**Protein composition of rat tendon, pooled across X-ray-exposed and unexposed samples**

Rat tendons were analysed by label-free mass spectrometry, with spectral counts serving as a rough proxy for protein abundance. The material pools unirradiated tendons with tendons exposed to X-rays at doses ranging from radiotherapy levels to the far higher doses used in synchrotron imaging. Tendon is a dense, collagen I-rich connective tissue that transmits force from muscle to bone.

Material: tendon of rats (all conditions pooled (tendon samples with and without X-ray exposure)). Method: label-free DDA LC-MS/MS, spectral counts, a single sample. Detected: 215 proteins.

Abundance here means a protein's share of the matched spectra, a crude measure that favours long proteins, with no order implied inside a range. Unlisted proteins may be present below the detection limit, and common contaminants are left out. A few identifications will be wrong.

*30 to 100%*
{"gene": "Col1a1", "name": "Collagen alpha-1(I) chain"}

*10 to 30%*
{"gene": "Col1a2", "name": "Collagen alpha-2(I) chain"}

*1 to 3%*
{"gene": "Col3a1", "description": "Collagen alpha-1(III) chain"}
{"gene": "Dcn", "description": "Decorin"}

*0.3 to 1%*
{"gene_name": "Actb", "protein": "Actin, cytoplasmic 1"}
{"gene_name": "Alb", "protein": "Albumin"}
{"gene_name": "Anxa2", "protein": "Annexin A2"}
{"gene_name": "Anxa6", "protein": "Annexin A6"}
{"gene_name": "Cltc", "protein": "Clathrin heavy chain 1"}
{"gene_name": "Col11a1", "protein": "Collagen alpha-1(XI) chain"}
{"gene_name": "Col2a1", "protein": "Collagen alpha-1(II) chain"}
{"gene_name": "Fmod", "protein": "Fibromodulin"}
{"gene_name": "H4c2", "protein": "Histone H4"}
{"gene_name": "Hapln1", "protein": "Hyaluronan and proteoglycan link protein 1"}
{"gene_name": "Itih3", "protein": "Inter-alpha-trypsin inhibitor heavy chain H3"}
{"gene_name": "Lmna", "protein": "Prelamin-A/C"}
{"gene_name": "Mfge8", "protein": "Lactadherin"}
{"gene_name": "Myoc", "protein": "Myocilin"}
{"gene_name": "Pcolce", "protein": "Procollagen C-endopeptidase enhancer 1"}
{"gene_name": "Plec", "protein": "Plectin"}
{"gene_name": "Prelp", "protein": "Prolargin"}
{"gene_name": "Thbs4", "protein": "Thrombospondin-4"}
{"gene_name": "Tuba1a", "protein": "Tubulin alpha-1A chain"}
{"gene_name": "Tubb5", "protein": "Tubulin beta-5 chain"}
{"gene_name": "Vim", "protein": "Vimentin"}

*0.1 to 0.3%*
{"gene": "Acan", "description": "Aggrecan core protein"}
{"gene": "Aldh2", "description": "Aldehyde dehydrogenase, mitochondrial"}
{"gene": "Anxa1", "description": "Annexin A1"}
{"gene": "Anxa4", "description": "Annexin A4"}
{"gene": "Anxa5", "description": "Annexin A5"}
{"gene": "Apoh", "description": "Beta-2-glycoprotein 1"}
{"gene": "Atp5f1a", "description": "ATP synthase F(1) complex subunit alpha, mitochondrial"}
{"gene": "Atp5f1b", "description": "ATP synthase F(1) complex catalytic subunit beta, mitochondrial"}
{"gene": "Bgn", "description": "Biglycan"}
{"gene": "Comp", "description": "Cartilage oligomeric matrix protein"}
{"gene": "Cyb5r3", "description": "NADH-cytochrome b5 reductase 3"}
{"gene": "Eef1a1", "description": "Elongation factor 1-alpha 1"}
{"gene": "Fn1", "description": "Fibronectin"}
{"gene": "Glud1", "description": "Glutamate dehydrogenase 1, mitochondrial"}
{"gene": "Gsn", "description": "Gelsolin"}
{"gene": "H1-4", "description": "Histone H1.4"}
{"gene": "H2aj/H2ac25", "description": "Histone H2A.J"}
{"gene": "H3-3b", "description": "Histone H3.3"}
{"gene": "Jup", "description": "Junction plakoglobin"}
{"gene": "Lrp1", "description": "Prolow-density lipoprotein receptor-related protein 1"}
{"gene": "Myo1c", "description": "Unconventional myosin-Ic"}
{"gene": "Olfml1", "description": "Olfactomedin-like protein 1"}
{"gene": "Olfml3", "description": "Olfactomedin-like protein 3"}
{"gene": "P4hb", "description": "Protein disulfide-isomerase"}
{"gene": "Pdia3", "description": "Protein disulfide-isomerase A3"}
{"gene": "Q00715", "description": "Histone H2B type 1"}
{"gene": "Rack1", "description": "Small ribosomal subunit protein RACK1"}
{"gene": "Serpinh1", "description": "Serpin H1"}
{"gene": "Slc25a4", "description": "ADP/ATP translocase 1"}
{"gene": "Sptan1", "description": "Spectrin alpha chain, non-erythrocytic 1"}
{"gene": "Tf", "description": "Serotransferrin"}
{"gene": "Vcan", "description": "Versican core protein"}

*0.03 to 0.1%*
{"gene": "Acta2/Actc1/Acta1", "protein": "Actin, aortic smooth muscle"}
{"gene": "Anxa3", "protein": "Annexin A3"}
{"gene": "Atp1a1", "protein": "Sodium/potassium-transporting ATPase subunit alpha-1"}
{"gene": "C3", "protein": "Complement C3"}
{"gene": "Calr", "protein": "Calreticulin"}
{"gene": "Cav1", "protein": "Caveolin-1"}
{"gene": "Cavin1", "protein": "Caveolae-associated protein 1"}
{"gene": "Cd9", "protein": "CD9 antigen"}
{"gene": "Chad", "protein": "Chondroadherin"}
{"gene": "Col12a1", "protein": "Collagen alpha-1(XII) chain"}
{"gene": "Col5a1", "protein": "Collagen alpha-1(V) chain"}
{"gene": "Cpq", "protein": "Carboxypeptidase Q"}
{"gene": "Ddost", "protein": "Dolichyl-diphosphooligosaccharide--protein glycosyltransferase 48 kDa subunit"}
{"gene": "Efemp1", "protein": "EGF-containing fibulin-like extracellular matrix protein 1"}
{"gene": "Fkbp9", "protein": "Peptidyl-prolyl cis-trans isomerase FKBP9"}
{"gene": "Gapdh", "protein": "Glyceraldehyde-3-phosphate dehydrogenase"}
{"gene": "Gnai2", "protein": "Guanine nucleotide-binding protein G(i) subunit alpha-2"}
{"gene": "Gnb1", "protein": "Guanine nucleotide-binding protein G(I)/G(S)/G(T) subunit beta-1"}
{"gene": "Gpx3", "protein": "Glutathione peroxidase 3"}
{"gene": "H1-0", "protein": "Histone H1.0"}
{"gene": "H1-5", "protein": "Histone H1.5"}
{"gene": "H2az1", "protein": "Histone H2A.Z"}
{"gene": "Hba1", "protein": "Hemoglobin subunit alpha-1/2"}
{"gene": "Hsp90b1", "protein": "Endoplasmin"}
{"gene": "Hspa5", "protein": "Endoplasmic reticulum chaperone BiP"}
{"gene": "Hspa8", "protein": "Heat shock cognate 71 kDa protein"}
{"gene": "Itgb1", "protein": "Integrin beta-1"}
{"gene": "Krt8", "protein": "Keratin, type II cytoskeletal 8"}
{"gene": "Lmnb1", "protein": "Lamin-B1"}
{"gene": "Lox", "protein": "Protein-lysine 6-oxidase"}
{"gene": "Ltbp1", "protein": "Latent-transforming growth factor beta-binding protein 1"}
{"gene": "Lum", "protein": "Lumican"}
{"gene": "Mrc2", "protein": "C-type mannose receptor 2"}
{"gene": "Myh9", "protein": "Myosin-9"}
{"gene": "P4ha1", "protein": "Prolyl 4-hydroxylase subunit alpha-1"}
{"gene": "Ppib", "protein": "Peptidyl-prolyl cis-trans isomerase B"}
{"gene": "Prdx4", "protein": "Peroxiredoxin-4"}
{"gene": "Ptgis", "protein": "Prostacyclin synthase"}
{"gene": "Pygm", "protein": "Glycogen phosphorylase, muscle form"}
{"gene": "Rpl10a", "protein": "Large ribosomal subunit protein uL1"}
{"gene": "Rpl5", "protein": "Large ribosomal subunit protein uL18"}
{"gene": "Rpl7", "protein": "Large ribosomal subunit protein uL30"}
{"gene": "Rplp0", "protein": "Large ribosomal subunit protein uL10"}
{"gene": "Rpn1", "protein": "Dolichyl-diphosphooligosaccharide--protein glycosyltransferase subunit 1"}
{"gene": "Rpn2", "protein": "Dolichyl-diphosphooligosaccharide--protein glycosyltransferase subunit 2"}
{"gene": "Rps13", "protein": "Small ribosomal subunit protein uS15"}
{"gene": "Rps15a", "protein": "Small ribosomal subunit protein uS8"}
{"gene": "Rps16", "protein": "Small ribosomal subunit protein uS9"}
{"gene": "Rps19", "protein": "Small ribosomal subunit protein eS19"}
{"gene": "Rps20", "protein": "Small ribosomal subunit protein uS10"}
{"gene": "Rps3", "protein": "Small ribosomal subunit protein uS3"}
{"gene": "Rps3a", "protein": "Small ribosomal subunit protein eS1"}
{"gene": "Rps4x", "protein": "Small ribosomal subunit protein eS4"}
{"gene": "Rps8", "protein": "Small ribosomal subunit protein eS8"}
{"gene": "Rps9", "protein": "Small ribosomal subunit protein uS4"}
{"gene": "Snd1", "protein": "Staphylococcal nuclease domain-containing protein 1"}
{"gene": "Sparc", "protein": "SPARC"}
{"gene": "Tmed10", "protein": "Transmembrane emp24 domain-containing protein 10"}
{"gene": "Tmem43", "protein": "Transmembrane protein 43"}
{"gene": "Tubb4b", "protein": "Tubulin beta-4B chain"}
{"gene": "Ubb/Rps27a/Uba52/…", "protein": "Polyubiquitin-B"}
{"gene": "Vdac1", "protein": "Non-selective voltage-gated ion channel VDAC1"}
{"gene": "Vdac2", "protein": "Non-selective voltage-gated ion channel VDAC2"}

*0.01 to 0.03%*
{"symbol": "Acat1", "name": "Acetyl-CoA acetyltransferase, mitochondrial"}
{"symbol": "Aldoa", "name": "Fructose-bisphosphate aldolase A"}
{"symbol": "Apoe", "name": "Apolipoprotein E"}
{"symbol": "Arf4", "name": "ADP-ribosylation factor 4"}
{"symbol": "Atp5pb", "name": "ATP synthase peripheral stalk subunit b, mitochondrial"}
{"symbol": "C1qtnf5", "name": "Complement C1q tumor necrosis factor-related protein 5"}
{"symbol": "Ca3", "name": "Carbonic anhydrase 3"}
{"symbol": "Cd47", "name": "Leukocyte surface antigen CD47"}
{"symbol": "Dpp4", "name": "Dipeptidyl peptidase 4"}
{"symbol": "Dpysl2", "name": "Dihydropyrimidinase-related protein 2"}
{"symbol": "Fabp4", "name": "Fatty acid-binding protein, adipocyte"}
{"symbol": "Fabp5", "name": "Fatty acid-binding protein 5"}
{"symbol": "Fbln5", "name": "Fibulin-5"}
{"symbol": "Fgg", "name": "Fibrinogen gamma chain"}
{"symbol": "Fth1", "name": "Ferritin heavy chain"}
{"symbol": "Gda", "name": "Guanine deaminase"}
{"symbol": "Got2", "name": "Aspartate aminotransferase, mitochondrial"}
{"symbol": "Hbb", "name": "Hemoglobin subunit beta-1"}
{"symbol": "Hpx", "name": "Hemopexin"}
{"symbol": "Lamp1", "name": "Lysosome-associated membrane glycoprotein 1"}
{"symbol": "Lgals3", "name": "Galectin-3"}
{"symbol": "Lrrc59", "name": "Leucine-rich repeat-containing protein 59"}
{"symbol": "Myh10", "name": "Myosin-10"}
{"symbol": "Myo1d", "name": "Unconventional myosin-Id"}
{"symbol": "Pkm", "name": "Pyruvate kinase PKM"}
{"symbol": "Prdx1", "name": "Peroxiredoxin-1"}
{"symbol": "Pygb", "name": "Glycogen phosphorylase, brain form"}
{"symbol": "Rhoa", "name": "Transforming protein RhoA"}
{"symbol": "Rlc-a/Myl12b", "name": "Myosin regulatory light chain RLC-A"}
{"symbol": "Rpl10", "name": "Large ribosomal subunit protein uL16"}
{"symbol": "Rpl11", "name": "Large ribosomal subunit protein uL5"}
{"symbol": "Rpl12", "name": "Large ribosomal subunit protein uL11"}
{"symbol": "Rpl13", "name": "Large ribosomal subunit protein eL13"}
{"symbol": "Rpl13a", "name": "Large ribosomal subunit protein uL13"}
{"symbol": "Rpl18a", "name": "Large ribosomal subunit protein eL20"}
{"symbol": "Rpl23a", "name": "Large ribosomal subunit protein uL23"}
{"symbol": "Rpl24", "name": "Large ribosomal subunit protein eL24"}
{"symbol": "Rpl3", "name": "Large ribosomal subunit protein uL3"}
{"symbol": "Rpl30", "name": "Large ribosomal subunit protein eL30"}
{"symbol": "Rpl35a", "name": "Large ribosomal subunit protein eL33"}
{"symbol": "Rpl7a", "name": "Large ribosomal subunit protein eL8"}
{"symbol": "Rpl8", "name": "Large ribosomal subunit protein uL2"}
{"symbol": "Rps12", "name": "Small ribosomal subunit protein eS12"}
{"symbol": "Rps14", "name": "Small ribosomal subunit protein uS11"}
{"symbol": "Rps17", "name": "Small ribosomal subunit protein eS17"}
{"symbol": "Rps2", "name": "Small ribosomal subunit protein uS5"}
{"symbol": "Rps25", "name": "Small ribosomal subunit protein eS25"}
{"symbol": "Rps26", "name": "Small ribosomal subunit protein eS26"}
{"symbol": "Rps6", "name": "Small ribosomal subunit protein eS6"}
{"symbol": "Rps7", "name": "Small ribosomal subunit protein eS7"}
{"symbol": "Rtn4", "name": "Reticulon-4"}
{"symbol": "S100a4", "name": "Protein S100-A4"}
{"symbol": "Sdha", "name": "Succinate dehydrogenase [ubiquinone] flavoprotein subunit, mitochondrial"}
{"symbol": "Septin8", "name": "Septin-8"}
{"symbol": "Slc25a3", "name": "Solute carrier family 25 member 3"}
{"symbol": "Slc25a5", "name": "ADP/ATP translocase 2"}
{"symbol": "Sptbn2", "name": "Spectrin beta chain, non-erythrocytic 2"}
{"symbol": "Ssr1", "name": "Translocon-associated protein subunit alpha"}
{"symbol": "Ssr4", "name": "Translocon-associated protein subunit delta"}
{"symbol": "Tcp1", "name": "T-complex protein 1 subunit alpha"}
{"symbol": "Thy1", "name": "Thy-1 membrane glycoprotein"}
{"symbol": "Tpm4", "name": "Tropomyosin alpha-4 chain"}
{"symbol": "Tuba1b", "name": "Tubulin alpha-1B chain"}
{"symbol": "Uqcrc2", "name": "Cytochrome b-c1 complex subunit 2, mitochondrial"}
{"symbol": "Vdac3", "name": "Non-selective voltage-gated ion channel VDAC3"}
{"symbol": "Ywhab/Ywhag/Ywhae/…", "name": "14-3-3 protein beta/alpha"}

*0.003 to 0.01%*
{"symbol": "Atp5f1c", "protein_name": "ATP synthase F(1) complex subunit gamma, mitochondrial"}
{"symbol": "Blmh", "protein_name": "Bleomycin hydrolase"}
{"symbol": "Cavin3", "protein_name": "Caveolae-associated protein 3"}
{"symbol": "Cct2", "protein_name": "T-complex protein 1 subunit beta"}
{"symbol": "Ckm", "protein_name": "Creatine kinase M-type"}
{"symbol": "Cox4i1", "protein_name": "Cytochrome c oxidase subunit 4 isoform 1, mitochondrial"}
{"symbol": "Dpp7", "protein_name": "Dipeptidyl peptidase 2"}
{"symbol": "Eef1g", "protein_name": "Elongation factor 1-gamma"}
{"symbol": "Eno3", "protein_name": "Beta-enolase"}
{"symbol": "Fbl", "protein_name": "rRNA 2'-O-methyltransferase fibrillarin"}
{"symbol": "Fga", "protein_name": "Fibrinogen alpha chain"}
{"symbol": "Hal", "protein_name": "Histidine ammonia-lyase"}
{"symbol": "Hdlbp", "protein_name": "Vigilin"}
{"symbol": "Hsp90ab1", "protein_name": "Heat shock protein HSP 90-beta"}
{"symbol": "Idh2", "protein_name": "Isocitrate dehydrogenase [NADP], mitochondrial"}
{"symbol": "Nme2/Nme1", "protein_name": "Nucleoside diphosphate kinase B"}
{"symbol": "Nucb2", "protein_name": "Nucleobindin-2"}
{"symbol": "Oat", "protein_name": "Ornithine aminotransferase, mitochondrial"}
{"symbol": "P01836", "protein_name": "Ig kappa chain C region, A allele"}
{"symbol": "Ppia", "protein_name": "Peptidyl-prolyl cis-trans isomerase A"}
{"symbol": "Rcn3", "protein_name": "Reticulocalbin-3"}
{"symbol": "Rpl17", "protein_name": "Large ribosomal subunit protein uL22"}
{"symbol": "Rpl18", "protein_name": "Large ribosomal subunit protein eL18"}
{"symbol": "Rpl27", "protein_name": "Large ribosomal subunit protein eL27"}
{"symbol": "Rpl38", "protein_name": "Large ribosomal subunit protein eL38"}
{"symbol": "Rps18", "protein_name": "Small ribosomal subunit protein uS13"}
{"symbol": "Rpsa", "protein_name": "Small ribosomal subunit protein uS2"}
{"symbol": "Sec31a", "protein_name": "Protein transport protein Sec31A"}
{"symbol": "Serpina1", "protein_name": "Alpha-1-antiproteinase"}

The two collagen I chains account for most of the signal, followed by collagen III and the small leucine-rich proteoglycans decorin and fibromodulin, as expected for a tendon matrix. Collagen II, aggrecan and hyaluronan link protein point to fibrocartilage-like regions in the sampled tissue. Albumin, serotransferrin and inter-alpha-trypsin inhibitor come from blood and interstitial fluid, and because some samples received doses that fragment collagen, spectral counts for matrix proteins may partly reflect radiation damage.